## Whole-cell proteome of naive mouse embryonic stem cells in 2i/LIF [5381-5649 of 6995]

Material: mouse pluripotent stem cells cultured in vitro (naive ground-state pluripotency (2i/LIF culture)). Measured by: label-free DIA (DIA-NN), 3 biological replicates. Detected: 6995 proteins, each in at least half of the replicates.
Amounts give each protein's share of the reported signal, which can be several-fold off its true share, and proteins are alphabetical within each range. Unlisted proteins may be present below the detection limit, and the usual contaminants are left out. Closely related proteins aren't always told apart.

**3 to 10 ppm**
RIKEN cDNA 2410002F23 gene (2410002F23Rik) [Q3TE80]; RIKEN cDNA 5730507C01 gene (5730507C01Rik) [J3QPX0]; AP2-associated protein kinase 1 (Aak1) [Q3UHJ0]; Protein Abitram (Abitram) [Q80ZQ9]; Acyl-Coenzyme A-binding domain-containing 4 (Acbd4) [A2AHR2]; Acyl-CoA-binding domain-containing protein 5 (Acbd5) [Q5XG73]; Disintegrin and metalloproteinase domain-containing protein 23 (Adam23) [Q9R1V7]; A-kinase anchor protein 10, mitochondrial (Akap10) [O88845]; AKT-interacting protein (Aktip) [Q64362]; Chitobiosyldiphosphodolichol beta-mannosyltransferase (Alg1) [Q921Q3]; Alsin (Als2) [Q920R0]; Anaphase-promoting complex subunit 10 (Anapc10) [Q8K2H6]; Ankyrin repeat domain-containing protein 13A (Ankrd13a) [Q80UP5]; Aprataxin and PNK-like factor (Aplf) [Q9D842]; Arf-GAP with Rho-GAP domain, ANK repeat and PH domain-containing protein 1 (Arap1) [Q4LDD4]; Arfaptin-2 (Arfip2) [Q8K221]; Rho GTPase-activating protein 11A (Arhgap11a) [Q80Y19]; Rho GTPase-activating protein 8 (Arhgap8) [Q9CXP4]; Rho guanine nucleotide exchange factor 10-like protein (Arhgef10l) [A2AWP8].
Armadillo repeat-containing X-linked protein 2 (Armcx2) [Q6A058]; Arf-GAP with SH3 domain, ANK repeat and PH domain-containing protein 1 (Asap1) [Q9QWY8]; Autophagy-related protein 101 (Atg101) [Q9D8Z6]; Autophagy-related protein 2 homolog B (Atg2b) [Q80XK6]; Late secretory pathway protein AVL9 homolog (Avl9) [Q80U56]; Serine hydrolase BPHL (Bphl) [Q8R164]; Calmodulin-regulated spectrin-associated protein 2 (Camsap2) [Q8C1B1]; Protein CASC3 (Casc3) [Q8K3W3]; Caskin-2 (Caskin2) [Q8VHK1]; Caspase-2 (Casp2) [P29594]; Coiled-coil domain-containing protein 127 (Ccdc127) [Q3TC33]; Coiled-coil domain-containing protein 167 (Ccdc167) [Q9D162]; Coiled-coil domain-containing protein 186 (Ccdc186) [Q8C9S4]; Coiled-coil domain-containing protein 50 (Ccdc50) [Q810U5]; Coiled-coil domain-containing protein 9 (Ccdc9) [Q8VC31]; ADP-ribosyl cyclase/cyclic ADP-ribose hydrolase 1 (Cd38) [P56528]; Chromodomain Y-like protein (Cdyl) [Q9WTK2]; Chromodomain Y-like protein 2 (Cdyl2) [Q9D5D8]; Histone H3-like centromeric protein A (Cenpa) [O35216].
Centromere protein K (Cenpk) [Q9ESN5]; Centrosomal protein of 152 kDa (Cep152) [A2AUM9]; Centrosomal protein of 41 kDa (Cep41) [Q99NF3]; Centrosomal protein of 63 kDa (Cep63) [Q3UPP8]; DNA helicase (Chd3) [B1AR17]; Charged multivesicular body protein 4c (Chmp4c) [Q9D7F7]; Chloride channel protein 2 (Clcn2) [Q9R0A1]; 2-methoxy-6-polyprenyl-1,4-benzoquinol methylase, mitochondrial (Coq5) [Q9CXI0]; Ubiquinone biosynthesis monooxygenase COQ6, mitochondrial (Coq6) [Q8R1S0]; NADPH-dependent 3-demethoxyubiquinone 3-hydroxylase, mitochondrial (Coq7) [P97478]; Cytochrome c oxidase assembly protein COX11, mitochondrial (Cox11) [Q6P8I6]; Centrosome and spindle pole associated protein 1 (Cspp1) [B2RX88]; Catenin alpha-2 (Ctnna2) [Q61301]; Alpha-catulin (Ctnnal1) [O88327]; Homeobox protein cut-like 1 (Cux1) [P53564]; Drebrin (Dbn1) [Q9QXS6]; DCN1-like protein 4 (Dcun1d4) [Q8CCA0]; DENN domain-containing protein 2C (Dennd2c) [Q6P9P8]; Diacylglycerol kinase alpha (Dgka) [O88673].
Diacylglycerol kinase eta (Dgkh) [D3YXJ0]; Putative ATP-dependent RNA helicase DHX57 (Dhx57) [Q6P5D3]; Disco-interacting protein 2 homolog A (Dip2a) [Q8BWT5]; DIS3-like exonuclease 1 (Dis3l) [Q8C0S1]; DnaJ homolog subfamily C member 16 (Dnajc16) [Q80TN4]; Dermatan-sulfate epimerase (Dse) [Q8BLI4]; ER degradation-enhancing alpha-mannosidase-like protein 3 (Edem3) [Q2HXL6]; Band 4.1-like protein 3 (Epb41l3) [Q9WV92]; Epidermal growth factor receptor kinase substrate 8 (Eps8) [Q08509]; Epidermal growth factor receptor kinase substrate 8-like protein 2 (Eps8l2) [Q99K30]; DNA excision repair protein ERCC-5 (Ercc5) [P35689]; DNA excision repair protein ERCC-6 (Ercc6) [F8VPZ5]; Endoplasmic reticulum metallopeptidase 1 (Ermp1) [Q3UVK0]; Protein phosphatase EYA3 (Eya3) [P97480]; Protein FAM210A (Fam210a) [Q8BGY7]; Protein FAM234A (Fam234a) [Q8C0Z1]; FAST kinase domain-containing protein 5, mitochondrial (Fastkd5) [Q7TMV3]; F-box only protein 11 (Fbxo11) [Q7TPD1]; F-box only protein 7 (Fbxo7) [Q3U7U3].
Fibroblast growth factor receptor 2 (Fgfr2) [P21803]; Acidic fibroblast growth factor intracellular-binding protein (Fibp) [Q9JI19]; Fibronectin type III domain-containing protein 3B (Fndc3b) [Q6NWW9]; Forkhead box protein O3 (Foxo3) [Q9WVH4]; Forkhead box protein P1 (Foxp1) [P58462]; Fucose mutarotase (Fuom) [Q8R2K1]; Gamma-aminobutyric acid receptor-associated protein (Gabarap) [Q9DCD6]; Gigaxonin (Gan) [Q8CA72]; Gem-associated protein 8 (Gemin8) [Q8BHE1]; G kinase-anchoring protein 1 (Gkap1) [Q9JMB0]; Glutaredoxin-2, mitochondrial (Glrx2) [Q923X4]; Peptidyl-prolyl cis-trans isomerase (Gm12728) [V9GXC1]; Novel KRAB box and zinc finger, C2H2 type domain containing protein (Gm14295) [A2BG91]; Predicted gene 14401 (Gm14401) [A2ARV7]; Glutathione S-transferase Mu 7 (Gstm7) [Q80W21]; Glutathione S-transferase P 2 (Gstp2) [P46425]; GDNF-inducible zinc finger protein 1 (Gzf1) [Q4VBD9]; 3-keto-steroid reductase/17-beta-hydroxysteroid dehydrogenase 7 (Hsd17b7) [O88736]; Hydroxysteroid dehydrogenase-like protein 2 (Hsdl2) [Q2TPA8].
Heat shock factor protein 1 (Hsf1) [P38532]; Heat shock factor 2-binding protein (Hsf2bp) [Q9D4G2]; Hydroxylysine kinase (Hykk) [Q5U5V2]; Intraflagellar transport protein 88 homolog (Ift88) [Q61371]; Insulin-like growth factor-binding protein 2 (Igfbp2) [P47877]; Inhibitor of nuclear factor kappa-B kinase subunit beta (Ikbkb) [O88351]; Zinc finger protein Pegasus (Ikzf5) [Q8BU00]; Integrin alpha-3 (Itga3) [Q62470]; Protein KHNYN (Khnyn) [Q80U38]; Uncharacterized protein KIAA2013 (Kiaa2013) [Q91X21]; Kinesin-like protein KIF13A (Kif13a) [Q9EQW7]; Kinesin-like protein KIF18A (Kif18a) [Q91WD7]; Krueppel-like factor 10 (Klf10) [O89091]; Histone-lysine N-methyltransferase 2C (Kmt2c) [Q8BRH4]; Proto-oncogene tyrosine-protein kinase LCK (Lck) [P06240]; Lipid droplet-associated hydrolase (Ldah) [Q8BVA5]; LIM domain-binding protein 1 (Ldb1) [P70662]; LIM domain kinase 2 (Limk2) [O54785]; Protein lin-28 homolog B (Lin28b) [Q45KJ6].
Serine/threonine-protein kinase LMTK2 (Lmtk2) [Q3TYD6]; Lipoma-preferred partner homolog (Lpp) [Q8BFW7]; Leucine zipper putative tumor suppressor 2 (Lzts2) [Q91YU6]; Microtubule-associated protein 1 light chain 3 alpha (Map1lc3a) [Q91VR7]; C-Jun-amino-terminal kinase-interacting protein 3 (Mapk8ip3) [Q9ESN9]; Microtubule-associated protein tau (Mapt) [P10637]; Mcf.2-transforming sequence (Mcf2) [Q8BLE2]; DNA helicase MCM8 (Mcm8) [Q9CWV1]; Mediator of RNA polymerase II transcription subunit 12 (Med12) [A2AGH6]; Myocyte-specific enhancer factor 2D (Mef2d) [Q63943]; tRNA N(3)-cytidine methyltransferase METTL6 (Mettl6) [Q8BVH9]; Mitochondrial fission factor (Mff) [Q6PCP5]; E3 ubiquitin-protein ligase MIB1 (Mib1) [Q80SY4]; MICOS complex subunit Mic10 (Micos10) [Q7TNS2]; Mitoguardin 1 (Miga1) [Q4QQM5]; Myb/SANT-like DNA-binding domain-containing protein 4 (Msantd4) [Q91YU3]; Male-specific lethal 1 homolog (Msl1) [Q6PDM1]; Methionine-R-sulfoxide reductase B2, mitochondrial (Msrb2) [Q78J03]; Metallothionein-2 (Mt2) [P02798].
Phosphatidylinositol-3,5-bisphosphate 3-phosphatase MTMR14 (Mtmr14) [Q8VEL2]; Microtubule-associated tumor suppressor 1 homolog (Mtus1) [Q5HZI1]; NEDD4-binding protein 2-like 2 (N4bp2l2) [Q8JZS6]; N-acetylglucosamine-1-phosphodiester alpha-N-acetylglucosaminidase (Nagpa) [Q8BJ48]; Cytoplasmic protein NCK2 (Nck2) [O55033]; Nuclear receptor coactivator 1 (Ncoa1) [P70365]; Protein arginine methyltransferase NDUFAF7, mitochondrial (Ndufaf7) [Q9CWG8]; Nectin-1 (Nectin1) [Q9JKF6]; Serine/threonine-protein kinase Nek9 (Nek9) [Q8K1R7]; Nuclear envelope integral membrane protein 1 (Nemp1) [Q6ZQE4]; Neuroepithelial cell-transforming gene 1 protein (Net1) [Q9Z206]; Peptide-N(4)-(N-acetyl-beta-glucosaminyl)asparagine amidase (Ngly1) [Q9JI78]; NACHT, LRR and PYD domains-containing protein 4F (Nlrp4f) [Q66X05]; Histone-lysine N-methyltransferase NSD2 (Nsd2) [Q8BVE8]; Opioid growth factor receptor (Ogfr) [Q99PG2]; OTU domain-containing protein 7B (Otud7b) [B2RUR8]; Oxidoreductase NAD-binding domain-containing protein 1 (Oxnad1) [Q8VE38]; PAN2-PAN3 deadenylation complex catalytic subunit Pan2 (Pan2) [Q8BGF7]; PAN2-PAN3 deadenylation complex subunit Pan3 (Pan3) [Q640Q5].
Pantothenate kinase 2, mitochondrial (Pank2) [Q7M753]; Probable proline--tRNA ligase, mitochondrial (Pars2) [Q8CFI5]; Pre-B-cell leukemia transcription factor 3 (Pbx3) [O35317]; PC-esterase domain-containing protein 1B (Pced1b) [Q8BGX1]; Phosphatidylcholine transfer protein (Pctp) [P53808]; Pyruvate dehydrogenase phosphatase regulatory subunit, mitochondrial (Pdpr) [Q7TSQ8]; All trans-polyprenyl-diphosphate synthase PDSS2 (Pdss2) [Q33DR3]; PDZ domain-containing protein 8 (Pdzd8) [B9EJ80]; Astrocytic phosphoprotein PEA-15 (Pea15) [Q62048]; Geranylgeranyl transferase type-1 subunit beta (Pggt1b) [Q8BUY9]; PHD finger protein 12 (Phf12) [Q5SPL2]; Piezo-type mechanosensitive ion channel component 1 (Piezo1) [E2JF22]; GPI alpha-1,4-mannosyltransferase I, stabilizing subunit (Pigx) [Q99LV7]; Phosphatidylinositol 3-kinase regulatory subunit alpha (Pik3r1) [P26450]; Podocalyxin (Podxl) [Q9R0M4]; GDP-fucose protein O-fucosyltransferase 2 (Pofut2) [Q8VHI3]; DNA-directed RNA polymerase II subunit GRINL1A (Polr2m) [Q6P6I6]; Serine/threonine-protein phosphatase 2A 56 kDa regulatory subunit alpha isoform (Ppp2r5a) [Q6PD03]; Protein phosphatase 3 catalytic subunit alpha (Ppp3ca) [P63328].
5'-AMP-activated protein kinase catalytic subunit alpha-2 (Prkaa2) [Q8BRK8]; Interferon-inducible double-stranded RNA-dependent protein kinase activator A (Prkra) [Q9WTX2]; Proline-rich protein 14 (Prr14) [Q7TPN9]; tRNA pseudouridine(38/39) synthase (Pus3) [Q9JI38]; Poliovirus receptor (Pvr) [Q8K094]; Uncharacterized protein C3orf38 homolog (Q3TTL0); Ras-related protein Rab-24 (Rab24) [P35290]; Rab-3A-interacting protein (Rab3ip) [Q68EF0]; RB1-inducible coiled-coil protein 1 (Rb1cc1) [Q9ESK9]; Retinoblastoma-like protein 1 (Rbl1) [Q64701]; Putative RNA-binding protein 15B (Rbm15b) [Q6PHZ5]; RNA exonuclease 1 homolog (Rexo1) [Q7TT28]; Receptor-interacting serine/threonine-protein kinase 1 (Ripk1) [Q60855]; E3 ubiquitin-protein ligase RNF34 (Rnf34) [Q99KR6]; Ribosomal protein S6 kinase beta-2 (Rps6kb2) [Q9Z1M4]; RUN and FYVE domain-containing protein 1 (Rufy1) [Q8BIJ7]; Protein S100-A6 (S100a6) [P14069]; Sal-like protein 3 (Sall3) [Q62255]; Histone deacetylase complex subunit SAP25 (Sap25) [Q1EHW4].
Histone deacetylase complex subunit SAP30L (Sap30l) [Q5SQF8]; Myotubularin-related protein 13 (Sbf2) [E9PXF8]; Stearoyl-CoA desaturase 2 (Scd2) [P13011]; Methanethiol oxidase (Selenbp1) [P17563]; Sentrin-specific protease 2 (Senp2) [Q91ZX6]; Serine hydrolase-like protein (Serhl) [Q9EPB5]; Solute carrier family 12 member 6 (Slc12a6) [Q924N4]; Mitochondrial ornithine transporter 1 (Slc25a15) [Q9WVD5]; Single-strand selective monofunctional uracil DNA glycosylase (Smug1) [Q6P5C5]; snRNA-activating protein complex subunit 4 (Snapc4) [Q8BP86]; Sorting nexin-29 (Snx29) [Q9D3S3]; Suppressor of cytokine signaling 2 (Socs2) [O35717]; Spermatogenesis- and oogenesis-specific basic helix-loop-helix-containing protein 2 (Sohlh2) [Q9D489]; Cytospin-A (Specc1l) [Q2KN98]; Sphingosine kinase 2 (Sphk2) [Q9JIA7]; Spectrin alpha chain, non-erythrocytic 1 (Sptan1) [P16546]; Protein SPT2 homolog (Spty2d1) [Q68FG3]; Suppressor of tumorigenicity 14 protein homolog (St14) [P56677]; Serine/threonine-protein kinase STK11 (Stk11) [Q9WTK7].
Serine/threonine-protein kinase 35 (Stk35) [Q80ZW0]; Syntaxin-16 (Stx16) [Q8BVI5]; Surfeit locus protein 4 (Surf4) [Q64310]; Transcriptional adapter 1 (Tada1) [Q99LM9]; TatD DNase domain-containing 2 (Tatdn2) [B7ZNL9]; Tax1-binding protein 1 homolog (Tax1bp1) [Q3UKC1]; TBC1 domain family member 10A (Tbc1d10a) [P58802]; TBC1 domain family member 17 (Tbc1d17) [Q8BYH7]; TBC1 domain family member 7 (Tbc1d7) [Q9D0K0]; Testis-expressed protein 9 (Tex9) [Q9D845]; Trans-Golgi network integral membrane protein 1 (Tgoln1) [Q62313]; 52 kDa repressor of the inhibitor of the protein kinase (Thap12) [Q9CUX1]; Transmembrane and coiled-coil domain-containing protein 6 (Tmco6) [Q8BQX5]; Protein TMED8 (Tmed8) [Q3UHI4]; Transmembrane protein 14C (Tmem14c) [Q9CQN6]; Transmembrane protein with metallophosphoesterase domain (Tmppe) [D3Z286]; Tumor necrosis factor receptor superfamily member 10B (Tnfrsf10b) [Q9QZM4]; Activated CDC42 kinase 1 (Tnk2) [O54967]; Trinucleotide repeat-containing gene 6C protein (Tnrc6c) [Q3UHC0].
E3 ubiquitin-protein ligase Topors (Topors) [Q80Z37]; Torsin-2A (Tor2a) [Q8R1J9]; Protein-tyrosine sulfotransferase 2 (Tpst2) [O88856]; Tumor necrosis factor receptor type 1-associated DEATH domain protein (Tradd) [Q3U0V2]; TNF receptor-associated factor 2 (Traf2) [P39429]; E3 ubiquitin-protein ligase TRIM13 (Trim13) [Q9CYB0]; E3 ubiquitin-protein ligase TRIM41 (Trim41) [Q5NCC3]; Tripartite motif-containing protein 59 (Trim59) [Q922Y2]; tRNA (adenine(37)-N6)-methyltransferase (Trmo) [Q562D6]; Mitochondrial tRNA-specific 2-thiouridylase 1 (Trmu) [Q9DAT5]; Tro protein (Tro) [Q6DIC6]; Zinc finger transcription factor Trps1 (Trps1) [Q925H1]; Tetraspanin-14 (Tspan14) [Q8QZY6]; Gamma-tubulin complex component 6 (Tubgcp6) [G5E8P0]; Twisted gastrulation protein homolog 1 (Twsg1) [Q9EP52]; Ubiquitin-conjugating enzyme E2 J2 (Ube2j2) [Q6P073]; E3 ubiquitin-protein ligase UBR3 (Ubr3) [Q5U430]; Upstream stimulatory factor 2 (Usf2) [Q64705]; Ubiquitin carboxyl-terminal hydrolase 11 (Usp11) [Q99K46].
Ubiquitin carboxyl-terminal hydrolase 38 (Usp38) [Q8BW70]; Protein N-lysine methyltransferase METTL21D (Vcpkmt) [Q8C436]; Vascular endothelial zinc finger 1 (Vezf1) [Q5SXC4]; Vacuolar protein sorting-associated protein 26C (Vps26c) [O35075]; WD repeat-containing protein 35 (Wdr35) [Q8BND3]; WD repeat domain phosphoinositide-interacting protein 3 (Wdr45b) [Q9CR39]; WD repeat domain-containing protein 83 (Wdr83) [Q9DAJ4]; WD40 repeat domain 95 (Wdr95) [D3Z7A8]; Yae1 domain-containing 1 (Yae1d1) [Q9DAY6]; Zinc finger and BTB domain-containing protein 14 (Zbtb14) [Q08376]; Palmitoyltransferase ZDHHC6 (Zdhhc6) [Q9CPV7]; Zinc finger protein 459 (Zfp459) [Q8BZ17]; Zinc finger protein 7 (Zfp7) [Q3TFZ4]; Zinc finger protein 984 (Zfp984) [A2A7A2]; Zinc finger protein 990 (Zfp990) [B1AVN5]; 5'-3' DNA helicase ZGRF1 (Zgrf1) [Q0VGT4]; Zinc finger protein ZIC 3 (Zic3) [Q62521]; Zinc finger protein 385A (Znf385a) [Q8VD12]; Zinc finger protein 511 (Znf511) [Q6P0X2].
Protein zyg-11 homolog B (Zyg11b) [Q3UFS0]; Zinc finger ZZ-type and EF-hand domain-containing protein 1 (Zzef1) [Q5SSH7]; ZZ-type zinc finger-containing protein 3 (Zzz3) [Q6KAQ7].